Title: Arabidopsis thaliana At1g56660 (F25P12.91 protein) [AT1G56660]

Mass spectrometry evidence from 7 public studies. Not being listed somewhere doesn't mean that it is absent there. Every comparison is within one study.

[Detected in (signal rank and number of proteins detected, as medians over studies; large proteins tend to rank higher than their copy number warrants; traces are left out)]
- whole plant — #4000 of 10000 (1 study)

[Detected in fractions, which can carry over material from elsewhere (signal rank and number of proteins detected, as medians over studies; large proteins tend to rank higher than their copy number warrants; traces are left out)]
- root, plasma membrane — #1400 of 4800 (1 study)

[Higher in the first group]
- ciaf1-1 mutant vs wild type Col-0, in leaves of mature rosette of Arabidopsis thaliana: 1.5x (n=2)
- nitrogen starvation vs control with nitrogen, in atg5 knockout, in Arabidopsis thaliana plants: 2.3x (n=4)

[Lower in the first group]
- imbibed (48 h) vs after-ripened seeds, monosomal fraction, in seeds of Arabidopsis thaliana accession Cvi-0: quantified only in Cvi AR mono (n=3)
- 96 h white light vs 0 h (etiolated), in whole seedlings of Arabidopsis thaliana Col-0 grown 3 days in the dark: 72x (n=3)

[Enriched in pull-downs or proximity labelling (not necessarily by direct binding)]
- PININ-TurboID vs TurboID-YFP control, in streptavidin pull-downs from 10-day-old Arabidopsis thaliana seedlings: 4.7x (n=3)